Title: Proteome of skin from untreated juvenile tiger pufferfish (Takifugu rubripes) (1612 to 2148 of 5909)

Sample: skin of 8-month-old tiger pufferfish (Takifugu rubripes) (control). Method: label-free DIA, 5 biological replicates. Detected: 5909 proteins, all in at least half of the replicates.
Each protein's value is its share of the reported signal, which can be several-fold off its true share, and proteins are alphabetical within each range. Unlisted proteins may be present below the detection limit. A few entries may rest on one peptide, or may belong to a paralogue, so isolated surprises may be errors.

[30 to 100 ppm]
  A0A0A8JEV8 – Ig-like domain-containing protein
  A0A3B5JYT6 – Golgin subfamily A member 5
  A0A3B5K2J1 – Uncharacterized protein
  A0A3B5K306 – Pre-mRNA-splicing factor RBM22
  A0A3B5K327 – VPS26, retromer complex component A
  A0A3B5K5D2 – Cysteine protease
  A0A3B5K6H4 – Sorbin and SH3 domain containing 1
  A0A3B5K6X6 – GTPase activating protein (SH3 domain) binding protein 1
  A0A3B5K838 – Superoxide dismutase
  A0A3B5K9P2 – Deleted in malignant brain tumors 1 protein-like
  A0A3B5KG33 – Caldesmon 1b
  A0A3B5KHX8 – Ubiquitin carboxyl-terminal hydrolase
  A0A3B5KHY2 – Actin related protein 3
  A0A3B5KIB4 – Nucleoporin 37
  A0A3B5KM39 – N-acetylglucosamine-6-sulfatase
  A0A3B5KMC2 – NAD(P)(+)--arginine ADP-ribosyltransferase
  A0A674MA56 – Ig-like domain-containing protein
  A0A674MA76 – Prolyl 4-hydroxylase subunit alpha-1
  A0A674MBK9 – ISG15 ubiquitin like modifier
  A0A674MD78 – Sorting nexin 4
  A0A674MDC5 – Beta-sarcoglycan
  A0A674MG72 – ATP-citrate synthase
  A0A674MH03 – X-prolyl aminopeptidase (aminopeptidase P) 2, membrane-bound
  A0A674MHN9 – Calpain 1, (mu/I) large subunit a
  A0A674MJU5 – Protein kinase C
  A0A674MLV3 – Poly(rC) binding protein 2
  A0A674MMV7 – LIM and SH3 domain protein 1
  A0A674MNN2 – DnaJ heat shock protein family (Hsp40) member A2a
  A0A674MQ98 – Protein kinase C and casein kinase substrate in neurons 3
  A0A674MS20 – Alpha-1,4 glucan phosphorylase
  A0A674MTE6 – AMP deaminase
  A0A674MUH2 – Titin
  A0A674MVH5 – m7GpppX diphosphatase
  A0A674MVQ5 – Acyl-CoA binding domain containing 7
  A0A674N0E0 – EGF containing fibulin extracellular matrix protein 2a
  A0A674N2U6 – Sarcosine dehydrogenase
  A0A674N340 – Ig-like domain-containing protein
  A0A674N488 – phenylalanine--tRNA ligase
  A0A674N4T5 – Glyoxalase domain containing 4
  A0A674NAA3 – Glutathione synthetase
  A0A674NB18 – COP9 signalosome subunit 5
  A0A674NC73 – Proteasome 26S subunit, non-ATPase 11b
  A0A674ND01 – Calpain catalytic domain-containing protein
  A0A674NFF8 – K Homology domain-containing protein
  A0A674NGL6 – Dehydrogenase/reductase (SDR family) member 13b.1
  A0A674NH24 – Tetraspanin
  A0A674NHG6 – UV excision repair protein RAD23
  A0A674NJP2 – SEC24 homolog C, COPII coat complex component
  A0A674P4X4 – 26S proteasome non-ATPase regulatory subunit 4
  A0A674P7B7 – Sorting nexin
  A0A674PB00 – Adenosylhomocysteinase like 2b
  A0A674PEG3 – Large ribosomal subunit protein eL24
  A0A674PEQ5 – UPAR/Ly6 domain-containing protein
  A0A674PJI8 – WD repeat-containing protein 18
  A0A674PJT0 – ATP-binding cassette, sub-family F (GCN20), member 1
  A0A674PJW9 – Saccharopine dehydrogenase-like oxidoreductase
  A0A674PMD0 – Serine/threonine-protein phosphatase CPPED1
  A0A674PNT0 – Hydroxyacylglutathione hydrolase, mitochondrial
  A0A674PQK9 – ATP synthase peripheral stalk subunit F6
  A0A674PS24 – PDZ domain-containing protein
  ABCF3 – ATP binding cassette subfamily F member 3
  acaa2 – Acetyl-CoA acyltransferase 2
  adam10 – Disintegrin and metalloproteinase domain-containing protein 10
  agrn – Agrin
  aifm1 – Apoptosis inducing factor mitochondria associated 1
  aimp1 – Aminoacyl tRNA synthetase complex interacting multifunctional protein 1
  aimp2 – Aminoacyl tRNA synthetase complex interacting multifunctional protein 2
  alcam – Activated leukocyte cell adhesion molecule
  ALYREF – Aly/REF export factor
  AMPD2 – AMP deaminase
  ANTs598 – ADP/ATP translocase
  AP2A1 – AP-2 complex subunit alpha
  arfgap3 – ADP-ribosylation factor GTPase-activating protein 3
  arl1 – ADP-ribosylation factor-like protein 1
  arl2 – ADP-ribosylation factor-like protein 2
  arl6ip1 – ADP ribosylation factor like GTPase 6 interacting protein 1
  ARRB2 – Arrestin red cell
  aste1 – Asteroid homolog 1
  ATAD3A – ATPase family AAA domain containing 3A
  atg101 – Autophagy-related protein 101
  atl3 – Atlastin 3
  bag3 – BCL2 associated athanogene 3
  bag6 – BCL2-associated athanogene 6
  bckdk – Protein-serine/threonine kinase
  bgn – Biglycan
  BRK1 – BRICK1 subunit of SCAR/WAVE actin nucleating complex
  cahz – Carbonic anhydrase
  cav3 – Caveolin
  Cbx1 – Chromobox 1
  cd74 – CD74 molecule
  cdc5l – Cell division cycle 5 like
  CKB – creatine kinase
  cldn30c – Claudin b
  cog3 – E3 ubiquitin-protein ligase Midline-1
  cope – Coatomer subunit epsilon
  cpt2 – Carnitine palmitoyltransferase 2
  Cpvl – Carboxypeptidase vitellogenic like
  CSK – Tyrosine-protein kinase
  csnk1a1 – non-specific serine/threonine protein kinase
  cyfip1 – Cytoplasmic FMR1-interacting protein
  dad1 – Dolichyl-diphosphooligosaccharide--protein glycosyltransferase subunit DAD1
  dbt – Dihydrolipoamide acetyltransferase component of pyruvate dehydrogenase complex
  dctn4 – Dynactin subunit 4
  ddb2 – DNA damage-binding protein 2
  dmd – Dystrophin
  DYNC1I2 – Dynein, cytoplasmic 1, intermediate chain 2a
  eif3e – Eukaryotic translation initiation factor 3 subunit E
  eif3h – Eukaryotic translation initiation factor 3 subunit H
  eif3m – Eukaryotic translation initiation factor 3 subunit M
  eif4ebp3 – Eukaryotic translation initiation factor 4E binding protein 3
  eif5 – Eukaryotic translation initiation factor 5
  eloc – Elongin-C
  EMILIN2 – EMILIN-2-like
  ephx2 – Epoxide hydrolase 2
  erap2 – Aminopeptidase
  etfdh – Electron transfer flavoprotein-ubiquinone oxidoreductase
  EVPL – Envoplakin-like
  FAHD2A – Fumarylacetoacetate hydrolase domain-containing protein 2-like
  fbp1a – Fructose-1,6-bisphosphatase 1
  fdx1 – Ferredoxin 1
  flt3 – receptor protein-tyrosine kinase
  G8G2J0 – Eukaryotic translation initiation factor 2-alpha kinase 2
  gamt – Guanidinoacetate N-methyltransferase
  GART – Trifunctional purine biosynthetic protein adenosine-3
  GBE1 – 1,4-alpha-glucan branching enzyme
  GLG1 – Golgi apparatus protein 1
  grb2 – Growth factor receptor bound protein 2
  GUSB – Beta-glucuronidase
  H2RUK1 – Cadherin domain-containing protein
  H2SGL9 – Nucleolar protein 10
  H2SGM2 – Thrombomodulin
  H2SHM6 – Macro domain-containing protein
  H2T8N2 – CDKN2A interacting protein N-terminal like
  H2TF19 – VWFD domain-containing protein
  HAPLN1 – Hyaluronan and proteoglycan link protein 1
  hm13 – Histocompatibility minor 13
  hnrnph1 – Heterogeneous nuclear ribonucleoprotein H1
  hnrnpu – Heterogeneous nuclear ribonucleoprotein U
  hpgd – 15-hydroxyprostaglandin dehydrogenase
  hsbp1b – Heat shock factor binding protein 1a
  htatip2 – Oxidoreductase HTATIP2
  iars1 – isoleucine--tRNA ligase
  idh3g – Isocitrate dehydrogenase
  ipo5 – Importin 5
  khsrp – KH-type splicing regulatory protein
  kpna3 – Importin subunit alpha
  KPNA6 – Importin subunit alpha
  lamtor4 – Ragulator complex protein LAMTOR4
  LOC101061159 – Tetraspanin
  LOC101061268 – RNA-binding protein 4.1-like
  LOC101062328 – Myelin basic protein
  LOC101062620 – Probable E3 ubiquitin-protein ligase ARI7
  LOC101062695 – mitogen-activated protein kinase
  LOC101062856 – Heat shock 70 kDa protein 4-like
  LOC101062905 – S-adenosylmethionine synthase
  LOC101062982 – Laminin subunit beta-4
  LOC101063201 – Casein kinase II subunit alpha
  LOC101063670 – Smoothelin-like protein 1
  LOC101063973 – RHEB like 1
  LOC101064018 – Serine/threonine-protein phosphatase
  LOC101064049 – Protein-glutamine gamma-glutamyltransferase 2
  LOC101064302 – Sacsin-like
  LOC101064331 – Ferritin
  LOC101064408 – Endonuclease domain-containing 1 protein-like
  LOC101065275 – Eukaryotic translation initiation factor 5A
  LOC101065347 – Cytosolic phospholipase A2 gamma-like
  LOC101065545 – Transcription factor BTF3
  LOC101066108 – MOB kinase activator 1B-like
  LOC101066421 – Heterogeneous nuclear ribonucleoprotein D0-like
  LOC101066451 – Kynurenine--oxoglutarate transaminase 3
  LOC101066696 – Transcription termination factor 2
  LOC101066705 – Cytochrome b-c1 complex subunit 2, mitochondrial-like
  LOC101066709 – Alpha-endosulfine
  LOC101067948 – Beta/gamma crystallin 'Greek key' domain-containing protein
  LOC101067960 – Lysosome membrane protein 2-like
  LOC101068036 – Tumor protein p63-regulated gene 1-like protein
  LOC101068318 – F-box only protein 2-like
  LOC101068670 – Elongin-B-like
  LOC101068864 – Scaffold attachment factor B2-like
  LOC101068873 – Synaptophysin
  LOC101069201 – Tubulin beta chain
  LOC101069277 – Ras-related protein Rab-14
  LOC101069498 – Zgc:152951
  LOC101069542 – 5'-nucleotidase, cytosolic IB b
  LOC101069792 – Long-chain-fatty-acid--CoA ligase
  LOC101069841 – Progranulin-like
  LOC101069843 – Very-long-chain 3-oxoacyl-CoA reductase-B-like
  LOC101070123 – Versican core protein
  LOC101070249 – diphosphoinositol-polyphosphate diphosphatase
  LOC101070538 – Ras-related protein Rab-1A
  LOC101070601 – Fructose-bisphosphate aldolase
  LOC101070839 – Cytochrome b-c1 complex subunit 10
  LOC101070877 – Neurofilament light polypeptide-like
  LOC101071216 – Stathmin
  LOC101071293 – SUMO-activating enzyme subunit 1
  LOC101071644 – MARCKS-like 1a
  LOC101071942 – Rho-related GTP-binding protein RhoA-D
  LOC101072573 – Septin-9-like
  LOC101072717 – Cytochrome c oxidase subunit 7A2, mitochondrial
  LOC101072838 – Eukaryotic peptide chain release factor GTP-binding subunit
  LOC101073004 – GTPase IMAP family member 4-like
  LOC101073034 – Flavin reductase (NADPH)-like
  LOC101073266 – Serine/threonine-protein phosphatase 2B catalytic subunit alpha isoform
  LOC101073669 – Coatomer subunit zeta
  LOC101073695 – C-type lectin domain family 4 member M-like
  LOC101073835 – Syntaxin-12
  LOC101073986 – Hepatocyte growth factor-like protein
  LOC101074217 – Casein kinase II subunit beta
  LOC101074625 – F-actin-capping protein subunit alpha
  LOC101075233 – Alpha-parvin
  LOC101075452 – CD59 glycoprotein-like
  LOC101075544 – Perilipin
  LOC101075735 – Pyrroline-5-carboxylate reductase
  LOC101076035 – Tight junction protein ZO-2-like
  LOC101076067 – Src substrate cortactin-like
  LOC101076077 – Elongation factor 1-delta
  LOC101076270 – Tumor necrosis factor receptor superfamily member 16-like
  LOC101076539 – E3 ubiquitin/ISG15 ligase TRIM25
  LOC101076975 – L-threonine 3-dehydrogenase, mitochondrial-like
  LOC101077529 – peptidyl-tRNA hydrolase
  LOC101077676 – M-protein, striated muscle-like
  LOC101077727 – Reticulon-4-interacting protein 1 homolog, mitochondrial
  LOC101077756 – Proteasome subunit beta
  LOC101077864 – Prolyl endopeptidase
  LOC101077941 – NADPH--cytochrome P450 reductase
  LOC101078223 – von Willebrand factor A domain-containing protein 1
  LOC101078311 – Nectin-2-like
  LOC101078446 – Eukaryotic translation initiation factor 3 subunit C
  LOC101078583 – Olfactomedin-4-like
  LOC101078739 – Cytochrome c oxidase subunit
  LOC101078843 – Cell surface glycoprotein MUC18
  LOC101079149 – Ceramide synthase 2-like
  LOC101079428 – Propionyl-CoA carboxylase alpha chain, mitochondrial
  LOC101079642 – Wu:fj29h11
  LOC101079748 – Retinol dehydrogenase 11-like
  LOC101079789 – Protein phosphatase 1 regulatory subunit 7
  LOC101079933 – NADH dehydrogenase [ubiquinone] iron-sulfur protein 8, mitochondrial
  LOC101080040 – TANK-binding kinase 1-binding protein 1
  LOC101080058 – Cytochrome c oxidase subunit 5A, mitochondrial
  LOC101080081 – Transmembrane emp24 domain-containing protein 7-like
  LOC105417643 – Protein piccolo-like
  LOC105417963 – Interferon-induced protein 44-like
  LOC105418623 – Cingulin-like
  LOC115247544 – Uncharacterized LOC115247544
  LOC115249598 – SLC35A4 upstream open reading frame protein-like
  LOC115250956 – Troponin I, fast skeletal muscle-like
  LRPPRC – Leucine rich pentatricopeptide repeat containing
  lrrc40 – Leucine rich repeat containing 40
  lsm7 – LSM7 homolog, U6 small nuclear RNA and mRNA degradation associated
  macrod2 – Mono-ADP ribosylhydrolase 2
  man2b1 – Alpha-mannosidase
  manf – Mesencephalic astrocyte derived neurotrophic factor
  mapre2 – Microtubule-associated protein RP/EB family member 2
  mars1 – Methionine--tRNA ligase, cytoplasmic
  micos13 – MICOS complex subunit MIC13
  mlec – Malectin
  mmp9 – Matrix metalloproteinase-9
  mpeg1 – Macrophage-expressed gene 1 protein
  MRC2 – Mannose receptor C type 2
  MYO1B – Myosin IB
  myoc – Myocilin
  MYOM2 – Myomesin-2-like
  ndufa13 – NADH dehydrogenase [ubiquinone] 1 alpha subcomplex subunit 13
  ndufa5 – NADH dehydrogenase [ubiquinone] 1 alpha subcomplex subunit 5
  ndufa6 – NADH dehydrogenase [ubiquinone] 1 alpha subcomplex subunit 6
  ndufb8 – NADH dehydrogenase [ubiquinone] 1 beta subcomplex subunit 8, mitochondrial
  ndufs2 – NADH dehydrogenase [ubiquinone] iron-sulfur protein 2, mitochondrial
  ndufv2 – NADH dehydrogenase [ubiquinone] flavoprotein 2, mitochondrial
  nudt1 – Oxidized purine nucleoside triphosphate hydrolase
  nudt21 – Cleavage and polyadenylation specificity factor subunit 5
  nup205 – Nucleoporin 205
  nup93 – Nuclear pore complex protein Nup93
  ostf1 – Osteoclast-stimulating factor 1
  pcyt1a – choline-phosphate cytidylyltransferase
  pdcd10 – Programmed cell death 10
  pfas – phosphoribosylformylglycinamidine synthase
  pfdn6 – Prefoldin subunit 6
  pfkmb – Phosphofructokinase, muscle b
  pgrmc2 – Progesterone receptor membrane component 2
  PLPP3 – Phospholipid phosphatase 3
  polr2c – RNA polymerase II subunit C
  ppat – Amidophosphoribosyltransferase
  ppid – peptidylprolyl isomerase
  ppie – Peptidyl-prolyl cis-trans isomerase E
  ppm1f – Protein phosphatase, Mg2+/Mn2+ dependent 1F
  ppp5c – Serine/threonine-protein phosphatase
  ppwd1 – peptidylprolyl isomerase
  PPX – Serine/threonine-protein phosphatase
  prc1 – V-type proton ATPase subunit
  prcp – Prolylcarboxypeptidase
  prkcsh – Glucosidase 2 subunit beta
  PROSC – Pyridoxal phosphate homeostasis protein
  prpf6 – Pre-mRNA-processing factor 6
  psmb10 – Proteasome subunit beta
  psmg1 – Proteasome assembly chaperone 1
  ptpa – Serine/threonine-protein phosphatase 2A activator
  ptpn2 – Tyrosine-protein phosphatase non-receptor type
  pudp – Pseudouridine 5'-phosphatase
  pus7 – Pseudouridine synthase 7
  qdpr – Dihydropteridine reductase
  RAB27B – Ras-related protein Rab-27B-like
  RAB31 – RAB31, member RAS oncogene family
  ralaa – V-ral simian leukemia viral oncogene homolog Aa (ras related)
  rpl32 – 60S ribosomal protein L32
  rras2 – RAS related 2
  sap18 – Histone deacetylase complex subunit SAP18
  scel – Sciellin
  sec23a – Protein transport protein SEC23
  SEC24A – SEC24 homolog A, COPII coat complex component
  SERBP1 – SERPINE1 mRNA binding protein 1b
  serpinc1 – Serpin family C member 1
  SF3B1 – Splicing factor 3b subunit 1
  SH3PXD2B – SH3 and PX domains 2B
  si:ch211-153b23.5 – Si:ch211-153b23.5
  SIRT5 – NAD-dependent protein deacylase sirtuin-5, mitochondrial
  slc3a2 – Solute carrier family 3 member 2
  smc3 – Structural maintenance of chromosomes protein
  SMU1 – WD40 repeat-containing protein SMU1
  snrnp40 – Small nuclear ribonucleoprotein U5 subunit 40
  snrnp70 – U1 small nuclear ribonucleoprotein 70 kDa
  snrpb – Small nuclear ribonucleoprotein-associated protein
  SNTB2 – Syntrophin beta 2
  SNX2 – Sorting nexin 2
  SNX3 – Sorting nexin 3
  spint1a – Serine peptidase inhibitor, Kunitz type 1 a
  srm – Spermidine synthase
  srsf1 – Splicing factor, arginine/serine-rich 1
  srsf7 – Serine and arginine rich splicing factor 7
  ssbp1 – Single stranded DNA binding protein 1
  stat3 – Signal transducer and activator of transcription
  strap – Serine-threonine kinase receptor-associated protein
  stx4 – Syntaxin 4
  stxbp3 – Syntaxin binding protein 3
  sugt1 – SGT1 homolog, MIS12 kinetochore complex assembly cochaperone
  sumo1 – Small ubiquitin-related modifier
  synm – Synemin, intermediate filament protein
  SYNPO2 – Synaptopodin 2
  tcp11l1 – T-complex 11 like 1
  tes – Testin
  tfg – Trafficking from ER to golgi regulator
  TGM1 – Protein-glutamine gamma-glutamyltransferase K
  thbs4b – Thrombospondin 4b
  timm10 – Mitochondrial import inner membrane translocase subunit
  tktb – Transketolase
  tmed9 – Transmembrane p24 trafficking protein 9
  tpmt – thiopurine S-methyltransferase
  trappc3 – Trafficking protein particle complex subunit
  TRIP10 – Cdc42-interacting protein 4 homolog
  tsn – Translin
  txnip – Thioredoxin-interacting protein
  UBA6 – Ubiquitin like modifier activating enzyme 6
  UBE1-like – Ubiquitin activating enzyme
  ube2k – E2 ubiquitin-conjugating enzyme
  urod – Uroporphyrinogen decarboxylase
  uso1 – General vesicular transport factor p115
  USP7 – Ubiquitin carboxyl-terminal hydrolase 7
  vapa – Vesicle-associated membrane protein-associated protein A
  vars1 – Valine--tRNA ligase
  vps26b – VPS26, retromer complex component B
  vrk1 – non-specific serine/threonine protein kinase
  vta1 – Vesicle trafficking 1
  wdr77 – Methylosome protein WDR77
  xrcc6 – X-ray repair cross complementing 6
  xrn1 – 5'-3' exoribonuclease 1
  YES1 – Tyrosine-protein kinase
  ykt6 – YKT6 v-SNARE homolog
  znf207 – Zinc finger protein 207

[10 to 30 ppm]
  A0A3B5JXI4 – WASP like actin nucleation promoting factor b
  A0A3B5JYD6 – Cytosolic purine 5'-nucleotidase
  A0A3B5KE76 – COP9 signalosome complex subunit 4
  A0A3B5KI79 – SUMO-activating enzyme subunit 2
  A0A3B5KJX6 – Gamma-glutamylcyclotransferase a
  A0A674MCX0 – Follistatin-related protein 1
  A0A674MD97 – Fatty acid synthase
  A0A674MDE3 – RNA helicase
  A0A674MFE5 – Ssu-2 homolog, related sequence 1
  A0A674MG24 – Low density lipoprotein receptor-related protein associated protein 1
  A0A674MHV4 – Caspase 10, apoptosis-related cysteine peptidase
  A0A674MLG2 – Protein-glutamine gamma-glutamyltransferase 2
  A0A674MMH4 – ethanolamine-phosphate cytidylyltransferase
  A0A674MW01 – Striatin interacting protein 1
  A0A674NDL7 – Uncharacterized protein
  A0A674NJ06 – Ig-like domain-containing protein
  A0A674NUI5 – Regulator of chromosome condensation 2
  A0A674PIH2 – Uncharacterized protein
  A0A674PPB5 – Epidermal growth factor receptor pathway substrate 15
  abhd10 – Palmitoyl-protein thioesterase ABHD10, mitochondrial
  abi1 – Abl interactor 1
  ABLIM2 – Actin binding LIM protein family member 2
  acad9 – Acyl-CoA dehydrogenase family member 9
  ace – Angiotensin-converting enzyme
  ACSF2 – Medium-chain acyl-CoA ligase ACSF2, mitochondrial
  actl6a – Actin like 6A
  acy1 – N-acyl-aliphatic-L-amino acid amidohydrolase
  ADISSP – Adipose-secreted signaling protein
  ADSSL1 – Adenylosuccinate synthetase isozyme 1
  agl – Glycogen debranching enzyme
  Agps – Alkylglycerone-phosphate synthase
  AKR7L – Aflatoxin B1 aldehyde reductase member 4-like
  ALDH18A1 – Delta-1-pyrroline-5-carboxylate synthase
  ANKRD44 – Ankyrin repeat domain 44
  ANTs254 – ADP/ATP translocase
  aoc1 – Amine oxidase
  arhgap1 – Rho GTPase activating protein 1
  bcas2 – Pre-mRNA-splicing factor SPF27
  cad – Carbamoyl-phosphate synthetase 2, aspartate transcarbamylase, and dihydroorotase
  capn9 – Calpain 9
  cat – Catalase
  ccdc124 – Coiled-coil domain containing 124
  chmp1b – Charged multivesicular body protein 1B
  CLIP1 – CAP-GLY domain containing linker protein 1a
  clns1a – Methylosome subunit pICln
  COMTD1 – Catechol O-methyltransferase domain-containing protein 1-like
  cstf3 – Cleavage stimulation factor, 3' pre-RNA, subunit 3
  ctnnb1 – Catenin beta-1
  czib – CXXC motif containing zinc binding protein
  dag1 – Dystroglycan 1
  eci1 – Enoyl-CoA delta isomerase 1
  eif2s2 – Eukaryotic translation initiation factor 2 subunit 2
  ethe1 – ETHE1 persulfide dioxygenase
  gabpa – GA binding protein transcription factor subunit alpha
  galk1 – galactokinase
  gar1 – H/ACA ribonucleoprotein complex subunit
  gns – N-acetylglucosamine-6-sulfatase
  golph3 – Golgi phosphoprotein 3
  gsdme – Gasdermin E
  H2RT96 – Purkinje cell protein 4
  H2TI84 – Lipocalin 15
  iah1 – Isoamyl acetate-hydrolyzing esterase 1 homolog
  IL16 – Pro-interleukin-16
  ipo7 – Importin 7
  KIF5B – Kinesin family member 5B
  lamtor5 – Ragulator complex protein LAMTOR5
  LARS1 – leucine--tRNA ligase
  LOC101061181 – Protein LYRIC-like
  LOC101061426 – proton-translocating NAD(P)(+) transhydrogenase
  LOC101061607 – Matrix metalloproteinase-14-like
  LOC101061984 – Serine/threonine-protein kinase 4
  LOC101062127 – Leukocyte elastase inhibitor-like
  LOC101063282 – Solute carrier family 2, facilitated glucose transporter member 1-like
  LOC101064581 – Ras-related protein Rab-14-like
  LOC101064730 – Heat shock 70 kDa protein 12A-like
  LOC101065057 – Aldehyde dehydrogenase
  LOC101065590 – Glutathione S-transferase A-like
  LOC101065970 – Sepiapterin reductase
  LOC101066329 – Collagen, type XVII, alpha 1b
  LOC101067398 – D-dopachrome decarboxylase
  LOC101068570 – A-kinase anchor protein 2-like
  LOC101068656 – Carbonic anhydrase
  LOC101068874 – phosphopyruvate hydratase
  LOC101069042 – Platelet endothelial cell adhesion molecule-like
  LOC101069147 – Splicing factor 3A subunit 3
  LOC101069875 – Transmembrane emp24 domain-containing protein 4
  LOC101069964 – Apoptosis regulator BAX-like
  LOC101070221 – Calcium-binding protein 39-like
  LOC101070372 – Adenylosuccinate synthetase
  LOC101070781 – Prostaglandin G/H synthase 1
  LOC101071738 – NADH dehydrogenase [ubiquinone] 1 subunit C2
  LOC101072459 – BAR/IMD domain-containing adapter protein 2
  LOC101072575 – Si:ch211-156b7.4
  LOC101073295 – RNA-binding protein 4.1-like
  LOC101073635 – MOB kinase activator 1A
  LOC101073899 – Diamine acetyltransferase 2
  LOC101073946 – NLR family CARD domain-containing protein 3-like
  LOC101074428 – mitogen-activated protein kinase
  LOC101074534 – Cytochrome c oxidase subunit 7A-related protein, mitochondrial
  LOC101074900 – Uncharacterized LOC101074900
  LOC101075240 – Splicing factor, proline- and glutamine-rich
  LOC101075287 – Microsomal glutathione S-transferase 3-like
  LOC101076471 – Cyclic AMP-responsive element-binding protein 1
  LOC101076648 – Cytochrome c oxidase subunit
  LOC101077959 – NAD(P)(+)--arginine ADP-ribosyltransferase
  LOC101078355 – Toll-interacting protein
  LOC101078553 – Core histone macro-H2A.1
  LOC101079676 – Alpha-L-fucosidase
  LOC101079730 – Pituitary tumor-transforming gene 1 protein-interacting protein-like
  LOC105419328 – Peptidase inhibitor 16-like
  LOC115248479 – LRP chaperone MESD
  lsm4 – U6 snRNA-associated Sm-like protein LSm4
  lsm6 – LSM6 homolog, U6 small nuclear RNA and mRNA degradation associated
  LSM8 – U6 snRNA-associated Sm-like protein LSm8
  lsp1 – Lymphocyte specific protein 1
  ly75 – Lymphocyte antigen 75
  MAP2K6 – mitogen-activated protein kinase kinase
  MCT1a – Monocarboxylate transporter 1
  MCUB – Calcium uniporter regulatory subunit MCUb
  mtor – Serine/threonine-protein kinase TOR
  MYOF – Myoferlin-like
  NAAA – N-acylethanolamine-hydrolyzing acid amidase
  ndrg2 – Protein NDRG2
  ndufa2 – NADH dehydrogenase [ubiquinone] 1 alpha subcomplex subunit 2
  ndufa8 – NADH dehydrogenase [ubiquinone] 1 alpha subcomplex subunit 8
  ndufa9 – NADH dehydrogenase [ubiquinone] 1 alpha subcomplex subunit 9, mitochondrial
  ndufb3 – NADH dehydrogenase [ubiquinone] 1 beta subcomplex subunit 3
  ndufb9 – NADH dehydrogenase [ubiquinone] 1 beta subcomplex subunit 9
  ndufs4 – NADH dehydrogenase [ubiquinone] iron-sulfur protein 4, mitochondrial
  nectin1 – Nectin cell adhesion molecule 1
  nedd4 – E3 ubiquitin-protein ligase
  nif3l1 – NIF3-like protein 1
  nmnat1 – Nicotinamide-nucleotide adenylyltransferase
  nudc – Nuclear migration protein nudC
  OSBPL11 – Oxysterol-binding protein
  OTC – ornithine carbamoyltransferase
  ovca2 – Esterase OVCA2
  oxsr1 – Serine/threonine-protein kinase OSR1
  pdcd4 – Programmed cell death protein 4
  PFKL – ATP-dependent 6-phosphofructokinase
  phf5a – PHD finger protein 5A
  plp2 – Proteolipid protein 2
  POLR2B – DNA-directed RNA polymerase subunit beta
  POLR2E – DNA-directed RNA polymerase II subunit E
  ppa2 – inorganic diphosphatase
  ppp1r12a – Protein phosphatase 1 regulatory subunit
  ppp1r2 – Protein phosphatase 1 regulatory inhibitor subunit 2
  ppp2r5e – Serine/threonine protein phosphatase 2A regulatory subunit
  prkag1 – 5'-AMP-activated protein kinase subunit gamma-1
  PRPSAP1 – Phosphoribosyl pyrophosphate synthase-associated protein 1
  prxl2a – Peroxiredoxin-like 2A
  PTPRc – protein-tyrosine-phosphatase
  qsox1 – Sulfhydryl oxidase
  rpa3 – Replication protein A3
  rtca – RNA 3'-terminal phosphate cyclase
  scarb2 – Scavenger receptor class B member 2
  scp2 – Sterol carrier protein 2
  sec23ip – SEC23 interacting protein
  seh1l – SEH1 like nucleoporin
  selenoo1 – Selenoprotein O
  sf3b4 – Splicing factor 3b subunit 4
  slc25a11 – Mitochondrial 2-oxoglutarate/malate carrier protein
  SMAP1 – Stromal membrane-associated protein 1-like
  snrpa – U1 small nuclear ribonucleoprotein A
  sparc – Secreted protein acidic and cysteine rich
  STRN – Striatin
  TNS1 – Tensin 1
  ttc38 – Tetratricopeptide repeat protein 38
  VPS13C – Vacuolar protein sorting 13 homolog C
  zgc:55558 – GTPase KRas